## YycH protein (SAUSA300_0022), Staphylococcus aureus [A0A0H2XID8]

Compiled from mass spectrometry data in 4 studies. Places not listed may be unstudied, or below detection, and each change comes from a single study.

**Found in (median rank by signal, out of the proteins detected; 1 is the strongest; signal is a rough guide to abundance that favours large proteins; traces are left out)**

cultured cells: no. 1300 of 1900 (2 studies, 1300 to 1400)

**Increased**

6 µM L15 (5 h) vs DMSO, in Staphylococcus aureus USA300 Lac (JE2) cells: 2.3-fold (n=4)
cefazolin (16 µg/mL) vs untreated, in Staphylococcus aureus USA300 JE2 cultures in BHI broth: 2.4-fold (n=3)

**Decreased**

500 µM 2,2-dipyridyl (6 h) vs untreated, in Staphylococcus aureus USA300 LAC wild-type cells grown in TSB: 1.6-fold (n=3)